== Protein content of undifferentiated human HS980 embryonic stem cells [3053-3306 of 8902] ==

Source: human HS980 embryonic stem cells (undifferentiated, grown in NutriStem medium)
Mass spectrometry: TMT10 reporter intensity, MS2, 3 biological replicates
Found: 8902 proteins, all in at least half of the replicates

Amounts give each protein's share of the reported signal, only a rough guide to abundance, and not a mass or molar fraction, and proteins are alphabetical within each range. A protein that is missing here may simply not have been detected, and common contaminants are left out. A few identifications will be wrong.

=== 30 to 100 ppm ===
AAMDC, Mth938 domain-containing protein
AARS2, Alanine--tRNA ligase, mitochondrial
ABI2, Abl interactor 2
ACBD6, Acyl-CoA-binding domain-containing protein 6
ACBD7, Acyl-CoA-binding domain-containing protein 7
ACSL1, Long-chain-fatty-acid--CoA ligase 1
ADK, Adenosine kinase
AGO1, Protein argonaute-1
AKAP8, A-kinase anchor protein 8
ANAPC4, Anaphase-promoting complex subunit 4
ARF6, ADP-ribosylation factor 6
ARL2, ADP-ribosylation factor-like protein 2
ARMC9, LisH domain-containing protein ARMC9
AS3MT, Arsenite methyltransferase
ASAP1, Arf-GAP with SH3 domain, ANK repeat and PH domain-containing protein 1
ATP5IF1, ATPase inhibitor, mitochondrial
BCAS2, Pre-mRNA-splicing factor SPF27
BCL2L13, Bcl-2-like protein 13
BIN1, Myc box-dependent-interacting protein 1
BPNT2, Golgi-resident adenosine 3',5'-bisphosphate 3'-phosphatase
BRD7, Bromodomain-containing protein 7
BUD31, Protein BUD31 homolog
C17orf75, Protein Njmu-R1
C19orf47, Uncharacterized protein C19orf47
CAMK2D, Calcium/calmodulin-dependent protein kinase type II subunit delta
CARHSP1, Calcium-regulated heat-stable protein 1
CC2D1B, Coiled-coil and C2 domain-containing protein 1B
CCNK, Cyclin-K
CCZ1/CCZ1B, Vacuolar fusion protein CCZ1 homolog
CDKAL1, Threonylcarbamoyladenosine tRNA methylthiotransferase
CENPH, Centromere protein H
CEP135, Centrosomal protein of 135 kDa
CEP55, Centrosomal protein of 55 kDa
CHML, Rab proteins geranylgeranyltransferase component A 2
CHMP4A, Charged multivesicular body protein 4A
CHMP7, Charged multivesicular body protein 7
CIAO1, Probable cytosolic iron-sulfur protein assembly protein CIAO1
COG1, Conserved oligomeric Golgi complex subunit 1
COG3, Conserved oligomeric Golgi complex subunit 3
COIL, Coilin
CRK, Adapter molecule crk
CRYBG1, Beta/gamma crystallin domain-containing protein 1
CWF19L2, CWF19-like protein 2
CYP20A1, Cytochrome P450 20A1
DAPK1, Death-associated protein kinase 1
DBR1, Lariat debranching enzyme
DBT, Lipoamide acyltransferase component of branched-chain alpha-keto acid dehydrogenase complex, mitochondrial
DCTD, Deoxycytidylate deaminase
DCXR, L-xylulose reductase
DHCR7, 7-dehydrocholesterol reductase
DHPS, Deoxyhypusine synthase
DHX33, ATP-dependent RNA helicase DHX33
DOCK1, Dedicator of cytokinesis 1
DOCK11, Dedicator of cytokinesis protein 11
DPP4, Dipeptidyl peptidase 4
DVL2, Segment polarity protein dishevelled homolog DVL-2
EDRF1, Erythroid differentiation-related factor 1
EIF1/EIF1B, Eukaryotic translation initiation factor 1
EIF4ENIF1, Eukaryotic translation initiation factor 4E transporter
EML2, Echinoderm microtubule-associated protein-like 2
ERGIC1, Endoplasmic reticulum-Golgi intermediate compartment protein 1
EXD2, Exonuclease 3'-5' domain-containing protein 2
EXOSC7, Exosome complex component RRP42
FAM98B, Protein FAM98B
FASTKD5, FAST kinase domain-containing protein 5, mitochondrial
FBLN2, Fibulin-2
FOXRED1, FAD-dependent oxidoreductase domain-containing protein 1
FUT8, Alpha-(1,6)-fucosyltransferase
GAN, Gigaxonin
GCLM, Glutamate--cysteine ligase regulatory subunit
GIPC1, PDZ domain-containing protein GIPC1
GK/GK3, Glycerol kinase
GLB1, Beta-galactosidase
GM2A, Ganglioside GM2 activator
GMPPA, Mannose-1-phosphate guanylyltransferase regulatory subunit alpha
GNG5, Guanine nucleotide-binding protein G(I)/G(S)/G(O) subunit gamma-5
GNPNAT1, Glucosamine 6-phosphate N-acetyltransferase
GSE1, Genetic suppressor element 1
GUF1, Translation factor GUF1, mitochondrial
GYG1, Glycogenin-1
HAPLN1, Hyaluronan and proteoglycan link protein 1
HARS2, Histidine--tRNA ligase, mitochondrial
HAUS1, HAUS augmin-like complex subunit 1
HEBP1, Heme-binding protein 1
HEXA, Beta-hexosaminidase subunit alpha
HLA-A, HLA class I histocompatibility antigen, A alpha chain
HMG20B, SWI/SNF-related matrix-associated actin-dependent regulator of chromatin subfamily E member 1-related
HOOK1, Protein Hook homolog 1
HOOK2, Protein Hook homolog 2
HYPK, Huntingtin-interacting protein K
IKBKG, NF-kappa-B essential modulator
INTS2, Integrator complex subunit 2
INTS4, Integrator complex subunit 4
INTS9, Integrator complex subunit 9
ITGA3, Integrin alpha-3
ITPA, Inosine triphosphate pyrophosphatase
KAT7, Histone acetyltransferase KAT7
KDM5C, Lysine-specific demethylase 5C
KIF1B, Kinesin-like protein KIF1B
KIF1C, Kinesin-like protein KIF1C
KLC4, Kinesin light chain 4
KNL1, Outer kinetochore KNL1 complex subunit KNL1
LARP7, La-related protein 7
LDAH, Lipid droplet-associated hydrolase
LEFTY2, Left-right determination factor 2
LLGL2, LLGL scribble cell polarity complex component 2
LRRFIP2, Leucine-rich repeat flightless-interacting protein 2
LZTFL1, Leucine zipper transcription factor-like protein 1
M0QYT0, RRM domain-containing protein
MAPK14, Mitogen-activated protein kinase 14
MASTL, Serine/threonine-protein kinase greatwall
MCU, Calcium uniporter protein, mitochondrial
MEAK7, MTOR-associated protein MEAK7
MED16, Mediator of RNA polymerase II transcription subunit 16
MEPCE, 7SK snRNA methylphosphate capping enzyme
METTL2B, tRNA N(3)-cytidine methyltransferase METTL2B
MICAL3, [F-actin]-monooxygenase MICAL3
MIS18A, Protein Mis18-alpha
MIX23, Protein MIX23
MRPL24, Large ribosomal subunit protein uL24m
MRPS18A, Large ribosomal subunit protein mL66
MTHFS, 5-formyltetrahydrofolate cyclo-ligase
MTPN, Myotrophin
MTX1, Metaxin-1
NAA35, N-alpha-acetyltransferase 35, NatC auxiliary subunit
NAV2, Neuron navigator 2
NCBP2, Nuclear cap-binding protein subunit 2
NCBP3, Nuclear cap-binding protein subunit 3
NDRG3, Protein NDRG3
NID2, Nidogen-2
NOPCHAP1, NOP protein chaperone 1
NPC1, NPC intracellular cholesterol transporter 1
NRBF2, Nuclear receptor-binding factor 2
NSD3, Histone-lysine N-methyltransferase NSD3
NUB1, NEDD8 ultimate buster 1
NUDT15, Nucleotide triphosphate diphosphatase NUDT15
OCRL, Inositol polyphosphate 5-phosphatase OCRL
ORC5, Origin recognition complex subunit 5
OXA1L, Mitochondrial inner membrane protein OXA1L
PACS1, Phosphofurin acidic cluster sorting protein 1
PCYT1B, Choline-phosphate cytidylyltransferase B
PDIA5, Protein disulfide-isomerase A5
PDP1, [Pyruvate dehydrogenase [acetyl-transferring]]-phosphatase 1, mitochondrial
PDZD11, PDZ domain-containing protein 11
PEX19/DCAF8, Peroxisomal biogenesis factor 19
PGM2L1, Glucose 1,6-bisphosphate synthase
PGRMC2, Membrane-associated progesterone receptor component 2
PHLDB2, Pleckstrin homology-like domain family B member 2
PIP4K2C, Phosphatidylinositol 5-phosphate 4-kinase type-2 gamma
PJA1, E3 ubiquitin-protein ligase Praja-1
PKN1, Serine/threonine-protein kinase N1
PLOD2, Procollagen-lysine,2-oxoglutarate 5-dioxygenase 2
PPCS, Phosphopantothenate--cysteine ligase
PPP2R3A, Serine/threonine-protein phosphatase 2A regulatory subunit B'' subunit alpha
PRAG1, Inactive tyrosine-protein kinase PRAG1
PRKAA1, 5'-AMP-activated protein kinase catalytic subunit alpha-1
PRKRA, Interferon-inducible double-stranded RNA-dependent protein kinase activator A
PRPF39, Pre-mRNA-processing factor 39
PRPS2, Ribose-phosphate pyrophosphokinase 2
PRPSAP1, Phosphoribosyl pyrophosphate synthase-associated protein 1
PRPSAP2, Phosphoribosyl pyrophosphate synthase-associated protein 2
PYCARD, Apoptosis-associated speck-like protein containing a CARD
QNG1, Queuosine 5'-phosphate N-glycosylase/hydrolase
QSOX1, Sulfhydryl oxidase 1
RABL6, Rab-like protein 6
RASAL2, Ras GTPase-activating protein nGAP
RBM47, RNA-binding protein 47
RBMS1, RNA-binding motif, single-stranded-interacting protein 1
RBPMS, RNA-binding protein with multiple splicing
RCN3, Reticulocalbin-3
RECQL5, ATP-dependent DNA helicase Q5
REEP5, Receptor expression-enhancing protein 5
RICTOR, Rapamycin-insensitive companion of mTOR
RIOX1, Ribosomal oxygenase 1
RNF113A, E3 ubiquitin-protein ligase RNF113A
RNPS1, RNA-binding protein with serine-rich domain 1
RPA3, Replication protein A 14 kDa subunit
RPF1, Ribosome production factor 1
RPL7L1, Ribosomal protein uL30-like
RPP40, Ribonuclease P protein subunit p40
RPRD1A, Regulation of nuclear pre-mRNA domain-containing protein 1A
RPRD1B, Regulation of nuclear pre-mRNA domain-containing protein 1B
RREB1, Ras-responsive element-binding protein 1
RSBN1L, Lysine-specific demethylase RSBN1L
RSRC2, Arginine/serine-rich coiled-coil protein 2
RTN3, Reticulon-3
SAP30, Histone deacetylase complex subunit SAP30
SCLT1, Sodium channel and clathrin linker 1
SDC2, Syndecan-2
SELENBP1, Methanethiol oxidase
SEMA7A, Semaphorin-7A
SENP3, Sentrin-specific protease 3
SERPINB8, Serpin B8
SESTD1, SEC14 domain and spectrin repeat-containing protein 1
SH3BP4, SH3 domain-binding protein 4
SH3GLB2, Endophilin-B2
SHC1, SHC-transforming protein 1
SLC12A2, Solute carrier family 12 member 2
SLC4A2, Anion exchange protein 2
SLX9, Ribosome biogenesis protein SLX9 homolog
SMPDL3B, Acid sphingomyelinase-like phosphodiesterase 3b
SNAP29, Synaptosomal-associated protein 29
SNCA, Alpha-synuclein
SNCG, Gamma-synuclein
SORBS1, Sorbin and SH3 domain-containing protein 1
SORT1, Sortilin
SPC24, Kinetochore protein Spc24
SPC25, Kinetochore protein Spc25
SRP19, Signal recognition particle 19 kDa protein
SRSF10, Serine/arginine-rich splicing factor 10
STRN4, Striatin-4
STS, Steryl-sulfatase
SUPV3L1, ATP-dependent RNA helicase SUPV3L1, mitochondrial
SZRD1, SUZ RNA-binding domain-containing
TAF15, TATA-binding protein-associated factor 2N
TAF2, Transcription initiation factor TFIID subunit 2
TATDN1, Deoxyribonuclease TATDN1
TBC1D1, TBC1 domain family member 1
TBC1D23, TBC1 domain family member 23
TBC1D4, TBC1 domain family member 4
TBC1D5, TBC1 domain family member 5
TCF25, Ribosome quality control complex subunit TCF25
TENM4, Teneurin-4
TENT4B, Terminal nucleotidyltransferase 4B
TIA1, Cytotoxic granule associated RNA binding protein TIA1
TJAP1, Tight junction-associated protein 1
TMEM209, Transmembrane protein 209
TOLLIP, Toll-interacting protein
TP53BP2, Apoptosis-stimulating of p53 protein 2
TRAFD1, TRAF-type zinc finger domain-containing protein 1
TRAPPC4, Trafficking protein particle complex subunit 4
TRIP6, Thyroid receptor-interacting protein 6
TRIR, Telomerase RNA component interacting RNase
TSC2, Tuberin
TSG101, Tumor susceptibility gene 101 protein
TTI1, TELO2-interacting protein 1 homolog
TXNL4A, Thioredoxin-like protein 4A
UBE2E3, Ubiquitin-conjugating enzyme E2 E3
UBE2V2, Ubiquitin-conjugating enzyme E2 variant 2
UBR2, E3 ubiquitin-protein ligase UBR2
USP25, Ubiquitin carboxyl-terminal hydrolase 25
VAT1L, Synaptic vesicle membrane protein VAT-1 homolog-like
VPS25, Vacuolar protein-sorting-associated protein 25
WBP2, WW domain-binding protein 2
WDR62, WD repeat-containing protein 62
WIPI2, WD repeat domain phosphoinositide-interacting protein 2
XPC, DNA repair protein complementing XP-C cells
YES1, Tyrosine-protein kinase Yes
YTHDC2, 3'-5' RNA helicase YTHDC2
ZCCHC3, Zinc finger CCHC domain-containing protein 3
ZGPAT, Zinc finger CCCH-type with G patch domain-containing protein
ZNF451, E3 SUMO-protein ligase ZNF451
ZRSR2, U2 small nuclear ribonucleoprotein auxiliary factor 35 kDa subunit-related protein 2
ZWILCH, Protein zwilch homolog